Srsf7 Serine/arginine-rich splicing factor 7 in Mus musculus (entries 1 to 246 of 492)

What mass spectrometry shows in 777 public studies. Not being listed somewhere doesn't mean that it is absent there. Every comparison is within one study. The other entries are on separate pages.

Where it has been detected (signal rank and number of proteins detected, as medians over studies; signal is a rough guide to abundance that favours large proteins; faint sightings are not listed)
- bone marrow inflammatory monocytes: no. 80 of 6700 (1 study)
- hepatoma cells: no. 97 of 8600 (1 study)
- forebrain excitatory neurons: no. 84 of 4700 (1 study)
- inhibitory forebrain neurons: no. 84 of 3800 (1 study)
- thymus: no. 130 of 7900 (2 studies, 110 to 150)
- CGR8 cells: no. 120 of 6000 (1 study)
- pancreatic cancer cells: no. 140 of 7100 (1 study)
- pancreatic epithelial cells: no. 130 of 5400 (1 study)
- marginal zone B cells: no. 140 of 4900 (1 study)
- splenic marginal zone B cells: no. 150 of 4900 (1 study)
- round spermatids: no. 170 of 6100 (2 studies, 120 to 220)
- microglia: no. 170 of 5600 (10 studies, middle half 150 to 310)
- cancer-associated fibroblasts: no. 170 of 5500 (1 study)
- spermatocytes: no. 200 of 7000 (1 study)
- pluripotent stem cells: no. 210 of 7000 (1 study)
- J774A.1 cells: no. 210 of 5900 (1 study)
- activated T cells: no. 130 of 2300 (1 study)
- cerebral microvessels: no. 140 of 2300 (1 study)
- CD4+ T cells: no. 220 of 6100 (9 studies, middle half 180 to 280)
- BMA3.1A7 cells: no. 220 of 5500 (1 study)
- IMG microglial cells: no. 270 of 7700 (2 studies, 260 to 280)
- neuroblastoma tumor: no. 290 of 8200 (2 studies, 250 to 330)
- MEF cells: no. 230 of 5100 (1 study)
- muscle stem cells: no. 250 of 5900 (2 studies, 250 to 260)
- spinal cord macrophages: no. 300 of 8400 (1 study)
- mIMCD-3 cells: no. 240 of 5100 (2 studies, 96 to 380)
- Pfa1 cells: no. 210 of 4100 (1 study)
- small cell lung cancer cells: no. 260 of 5700 (1 study)
- kidney glomerulus: no. 330 of 8800 (1 study)
- intestinal dendritic cells: no. 85 of 580 (1 study)
- Hoxb8 progenitor cells: no. 250 of 4800 (1 study)
- cardiac outflow tract: no. 290 of 6200 (1 study)
- Neuro-2a cells: no. 270 of 5200 (4 studies, 91 to 320)
- tail tendon: no. 180 of 2300 (1 study)
- Renca cells: no. 120 of 920 (1 study)
- calvarial osteoblasts: no. 270 of 4800 (1 study)
- induced regulatory T cells: no. 240 of 3800 (1 study)
- spleen T cells: no. 220 of 3300 (1 study)
- AML cells: no. 290 of 5600 (1 study)
- neural stem cells: no. 250 of 4000 (3 studies, 130 to 410)
- mast cells: no. 320 of 6600 (1 study)
- kidney medullary cells: no. 260 of 4200 (1 study)
- cortical GFP-negative cells: no. 250 of 3900 (2 studies, 240 to 260)
- cortical neurons: no. 280 of 4900 (9 studies, middle half 240 to 600)
- spermatogonia: no. 310 of 5900 (2 studies, 240 to 380)
- spleen: no. 330 of 6300 (12 studies, middle half 290 to 850)
- rod photoreceptors: no. 140 of 1100 (1 study)
- immortalized bone marrow-derived macrophages: no. 280 of 4400 (5 studies, 210 to 860)
- pre-B cells: no. 230 of 3000 (2 studies, 110 to 350)
- activated CD4+ T cells: no. 290 of 4600 (2 studies, 240 to 340)
- leukemia stem cells: no. 330 of 6100 (2 studies, 320 to 350)
- CD8+ T cells: no. 350 of 6500 (15 studies, middle half 200 to 490)
- head: no. 330 of 5800 (1 study)
- dentate gyrus granule cell layer: no. 280 of 3700 (1 study)
- intestinal crypt (Paneth cell-enriched): no. 140 of 1000 (1 study)
- posterior presomitic mesoderm: no. 390 of 7400 (1 study)
- Pfa1 embryonic fibroblasts: no. 200 of 1900 (1 study)
- anterior presomitic mesoderm: no. 400 of 7500 (1 study)
- somites: no. 400 of 7500 (1 study)
- ovary: no. 390 of 6900 (2 studies, 260 to 520)
- Hepa 1-6 cells: no. 370 of 6100 (2 studies, 240 to 500)
- primary neurons: no. 460 of 9200 (1 study)
- femur: no. 380 of 6200 (1 study)
- embryonic cerebral cortex: no. 390 of 6200 (2 studies, 330 to 450)
- T-cell blasts: no. 320 of 4100 (1 study)
- RAW264.7 cells: no. 350 of 4900 (5 studies, 240 to 560)
- γδT17 cells: no. 400 of 6100 (1 study)
- C2C12 cells: no. 400 of 6100 (2 studies, 370 to 420)
- splenic red pulp macrophages: no. 410 of 6400 (1 study)
- primary myoblasts: no. 370 of 5000 (2 studies, 360 to 380)
- neocortex: no. 380 of 5100 (1 study)
- MIN6 cells: no. 390 of 5600 (2 studies, 320 to 470)
- pelvis: no. 410 of 6100 (1 study)
- Ba/F3 cells: no. 370 of 4900 (3 studies, 310 to 580)
- C2C12 myoblasts: no. 220 of 1700 (1 study)
- cone photoreceptors: no. 180 of 1100 (1 study)
- forearm bone: no. 430 of 6400 (1 study)
- jejunum: no. 400 of 5400 (3 studies, 320 to 570)
- AML12 cells: no. 350 of 4100 (3 studies, 130 to 530)
- gastruloids: no. 390 of 5000 (1 study)
- sublingual gland: no. 350 of 3900 (1 study)
- NSC-34 cells: no. 450 of 6300 (1 study)
- cortical cultures: no. 290 of 2700 (2 studies, 42 to 550)
- hematopoietic progenitor cells: no. 460 of 6600 (1 study)
- immortalized macrophages: no. 400 of 4900 (1 study)
- BV-2 cells: no. 450 of 6000 (5 studies, 330 to 500)
- activated B cells: no. 510 of 7800 (2 studies, 440 to 580)
- intestinal epithelial cells: no. 490 of 7300 (1 study)
- neural progenitor cells: no. 280 of 2400 (3 studies, 200 to 680)
- intestinal organoids: no. 390 of 4600 (3 studies, 370 to 450)
- retina: no. 360 of 3800 (14 studies, middle half 290 to 650)
- spleen B cells: no. 460 of 5900 (2 studies, 380 to 540)
- naive CD8+ T cells: no. 410 of 4700 (2 studies, 230 to 590)
- granulosa cells: no. 340 of 3200 (1 study)
- bone marrow pro/pre-B cells: no. 390 of 4200 (1 study)
- tendon: no. 290 of 2300 (1 study)
- LM3 cells: no. 470 of 5800 (1 study)
- lung tumor-derived cells: no. 260 of 1800 (1 study)
- LSK hematopoietic stem and progenitor cells: no. 240 of 1500 (1 study)
- embryonic stem cells: no. 440 of 5000 (25 studies, middle half 260 to 650)
- cultured microglia: no. 530 of 7000 (1 study)
- hematopoietic stem cells: no. 250 of 1500 (3 studies, 230 to 630)
- preMegE bone marrow progenitors: no. 420 of 4200 (1 study)
- splenic CD4+ T cells: no. 270 of 1700 (1 study)
- pancreatic islets: no. 510 of 5700 (6 studies, 280 to 1300)
- EpH4 cells: no. 290 of 1800 (1 study)
- cytotoxic T cells: no. 550 of 6600 (5 studies, 530 to 640)
- naive CD4+ T cells: no. 400 of 3500 (4 studies, 160 to 970)
- tenocytes: no. 540 of 6200 (1 study)
- T cells: no. 490 of 5100 (4 studies, 160 to 660)
- blood myeloid cells: no. 540 of 6000 (1 study)
- C2C12 myotubes: no. 420 of 3700 (4 studies, 310 to 700)
- MutuDC cells: no. 560 of 6400 (1 study)
- mammary tumor cells: no. 370 of 2800 (2 studies, 230 to 510)
- type II pneumocytes: no. 280 of 1600 (1 study)
- peritoneal macrophages: no. 580 of 6800 (1 study)
- blood progenitor cells: no. 650 of 8300 (1 study)
- peripheral nerve: no. 390 of 2900 (1 study)
- Y1 cells: no. 420 of 3400 (1 study)
- CLU177 cells: no. 470 of 4100 (1 study)
- cortical thymic epithelial cells: no. 400 of 2900 (1 study)
- cortical cultures (Mus musculus with Human alphaherpesvirus 1): no. 470 of 4100 (1 study)
- embryonic fibroblasts: no. 510 of 4800 (26 studies, middle half 290 to 710)
- hippocampal CA pyramidal cell layer: no. 460 of 3800 (1 study)
- NCU10K cells: no. 450 of 3600 (1 study)
- fetal liver HSPCs: no. 460 of 3800 (1 study)
- cerebellum: no. 450 of 3600 (11 studies, middle half 390 to 740)
- colon (Mus musculus with Citrobacter rodentium): no. 520 of 4700 (1 study)
- morula: no. 440 of 3300 (3 studies, 380 to 860)
- lineage-negative bone marrow cells: no. 480 of 4000 (1 study)
- paw skin: no. 640 of 6900 (2 studies, 610 to 680)
- glomerular endothelial cells: no. 490 of 4000 (1 study)
- blastocyst: no. 500 of 4200 (5 studies, 100 to 600)
- small intestine epithelium: no. 510 of 4200 (2 studies, 380 to 640)
- bone marrow monocytes: no. 510 of 4100 (1 study)
- colon crypt stem cells: no. 320 of 1600 (1 study)
- Paneth cells: no. 540 of 4600 (1 study)
- glomeruli: no. 790 of 9700 (1 study)
- Hoxb8-derived neutrophils: no. 500 of 3900 (1 study)
- testis: no. 600 of 5500 (8 studies, middle half 230 to 920)
- bone marrow: no. 420 of 2600 (5 studies, 320 to 520)
- lung tumor: no. 570 of 5000 (2 studies, 440 to 700)
- pancreas: no. 700 of 7400 (2 studies, 620 to 790)
- bone marrow neutrophils: no. 510 of 3700 (4 studies, 360 to 1200)
- mesangial cells: no. 490 of 3500 (1 study)
- preCFU-E bone marrow progenitors: no. 550 of 4400 (1 study)
- RIL-175 cells: no. 360 of 1900 (1 study)
- natural killer cells: no. 570 of 4600 (1 study)
- mammary xenograft tumor (Homo sapiens with Mus musculus): no. 760 of 8100 (1 study)
- RAW264.7 cells (Mus musculus with Streptococcus suis): no. 450 of 2800 (1 study)
- skin: no. 440 of 2700 (3 studies, 270 to 690)
- dorsal root ganglion: no. 760 of 7900 (3 studies, 610 to 3300)
- blood basophils: no. 520 of 3700 (1 study)
- Paneth cells (Mus musculus with Salmonella enterica): no. 580 of 4600 (1 study)
- Hoxb8-FL cells: no. 440 of 2600 (1 study)
- macrophages: no. 640 of 5500 (2 studies, 420 to 860)
- Th17 cells: no. 590 of 4600 (2 studies, 290 to 880)
- hippocampal neurons: no. 750 of 7300 (2 studies, 680 to 820)
- colon absorptive progenitor cells: no. 360 of 1600 (1 study)
- gonadal white adipocytes: no. 780 of 7600 (1 study)
- glomerulus: no. 580 of 4200 (5 studies, 270 to 2000)
- stomach: no. 790 of 7700 (3 studies, 500 to 1200)
- NIH-3T3 cells: no. 590 of 4300 (9 studies, middle half 510 to 920)
- lung endothelial cells: no. 280 of 900 (1 study)
- spinal cord stem cell cultures: no. 660 of 4900 (1 study)
- aortic root: no. 470 of 2400 (1 study)
- N9 microglia: no. 750 of 6300 (1 study)
- CT26 cells: no. 440 of 2100 (1 study)
- small intestine: no. 790 of 6900 (1 study)
- osteoclasts: no. 560 of 3400 (1 study)
- Th2 cells: no. 810 of 7200 (2 studies, 320 to 1300)
- colon enterocytes: no. 370 of 1500 (1 study)
- cochlea: no. 370 of 1500 (1 study)
- circle of Willis: no. 610 of 4000 (1 study)
- fibroblasts: no. 780 of 6400 (2 studies, 550 to 1000)
- preosteoclasts: no. 740 of 5600 (1 study)
- embryo: no. 740 of 5400 (2 studies, 450 to 1000)
- calvaria: no. 680 of 4600 (1 study)
- nucleus pulposus: no. 660 of 4300 (1 study)
- PMJ2-R cells: no. 200 of 370 (1 study)
- brain endothelial cells: no. 620 of 3700 (6 studies, 370 to 880)
- reprogrammed hepatocytes: no. 630 of 3800 (1 study)
- large intestine: no. 890 of 7300 (1 study)
- lung neutrophils: no. 660 of 4000 (2 studies, 460 to 860)
- lung: no. 790 of 5700 (19 studies, middle half 580 to 1200)
- B cells: no. 820 of 6000 (3 studies, 210 to 4600)
- peritoneal mast cells: no. 720 of 4700 (1 study)
- back skin: no. 630 of 3600 (1 study)
- kidney tubules: no. 820 of 6100 (2 studies, 730 to 910)
- colon tuft cells: no. 310 of 830 (1 study)
- forepaw: no. 640 of 3500 (1 study)
- thoracic aorta: no. 970 of 7900 (1 study)
- mini-oocytes: no. 860 of 6000 (1 study)
- colon secretory progenitor cells: no. 370 of 1100 (1 study)
- mixed forebrain culture: no. 640 of 3300 (1 study)
- astrocytes: no. 920 of 6800 (2 studies, 310 to 1500)
- submandibular gland: no. 690 of 3900 (1 study)
- hippocampal graft (Homo sapiens with Mus musculus): no. 970 of 7600 (1 study)
- olfactory bulb: no. 770 of 4800 (2 studies, 560 to 980)
- seminal vesicle: no. 270 of 560 (1 study)
- hepatocytes: no. 830 of 5300 (4 studies, 580 to 3300)
- peritoneal exudate cells: no. 790 of 4700 (1 study)
- muscle satellite cells: no. 590 of 2700 (1 study)
- bEnd.3 cells: no. 850 of 5300 (2 studies, 780 to 910)
- intestine: no. 910 of 6000 (4 studies, 210 to 1800)
- neural retina: no. 920 of 6200 (2 studies, 180 to 1700)
- intestinal crypts: no. 720 of 3800 (2 studies, 440 to 1000)
- proximal colon: no. 920 of 5900 (1 study)
- skin fibroblasts: no. 870 of 5400 (1 study)
- lymph node T cells: no. 1000 of 7000 (1 study)
- iKras PDAC cells: no. 860 of 5100 (1 study)
- late 1-cell embryo: no. 880 of 5200 (2 studies, 750 to 1000)
- ileum: no. 740 of 3600 (2 studies, 640 to 840)
- visceral adipose tissue: no. 1000 of 6300 (2 studies, 830 to 1200)
- late 2-cell embryo: no. 910 of 5200 (2 studies, 800 to 1000)
- brainstem: no. 890 of 5000 (2 studies, 740 to 1000)
- colon: no. 760 of 3400 (11 studies, middle half 500 to 1000)
- primary hepatocytes: no. 910 of 4900 (2 studies, 600 to 1200)
- distal colon: no. 1000 of 6000 (1 study)
- intestinal villus: no. 420 of 1000 (1 study)
- bone marrow-derived dendritic cells: no. 710 of 2900 (2 studies, 460 to 960)
- gonadal adipose tissue: no. 1100 of 6400 (1 study)
- 8-cell embryo: no. 840 of 3900 (2 studies, 470 to 1200)
- subcutaneous white adipose tissue: no. 1100 of 6100 (3 studies, 940 to 1600)
- oocytes: no. 740 of 2800 (6 studies, 370 to 1300)
- midbrain: no. 1000 of 5100 (1 study)
- B16 cells: no. 1100 of 5600 (1 study)
- right ventricle: no. 1000 of 4900 (3 studies, 840 to 2200)
- alveolar macrophages: no. 900 of 4000 (1 study)
- cortical astrocytes: no. 1100 of 6500 (1 study)
- monocytic MDSCs: no. 610 of 1900 (1 study)
- sciatic nerve: no. 1100 of 5500 (6 studies, 500 to 1800)
- MII oocytes: no. 1000 of 5200 (3 studies, 810 to 1300)
- frontal cortex: no. 1100 of 5400 (2 studies, 920 to 1200)
- subcutaneous adipose tissue: no. 1100 of 6200 (2 studies, 1000 to 1300)
- MH22a cells: no. 1100 of 6300 (1 study)
- cecum: no. 950 of 4200 (1 study)
- bone marrow-derived macrophages: no. 880 of 3600 (13 studies, middle half 540 to 1300)
- tibialis anterior muscle: no. 800 of 3000 (1 study)
- aorta: no. 890 of 3600 (5 studies, 460 to 1500)
- LLC cells: no. 1100 of 5500 (1 study)
- kidney abscess (Mus musculus with Staphylococcus aureus): no. 690 of 2100 (1 study)
- intestinal smooth muscle: no. 470 of 960 (1 study)
- heart endothelial cells: no. 440 of 820 (1 study)
- podocytes: no. 1100 of 5500 (2 studies, 570 to 1700)
- colon epithelium (Mus musculus with Citrobacter rodentium): no. 1200 of 6300 (1 study)